**Oryza sativa P0443G08.126 (tyrosine--tRNA ligase)**

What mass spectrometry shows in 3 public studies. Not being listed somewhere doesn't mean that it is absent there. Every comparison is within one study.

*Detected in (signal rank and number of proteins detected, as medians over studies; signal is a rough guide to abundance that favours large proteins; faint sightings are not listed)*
seed; rank 1500 of 6000 (1 study)
seedling; rank 1500 of 4200 (1 study)
leaf; rank 4000 of 7700 (2 studies, 3500 to 4500)

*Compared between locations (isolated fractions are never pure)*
seed vs leaf, in Oryza sativa: 4.4-fold higher (n=3)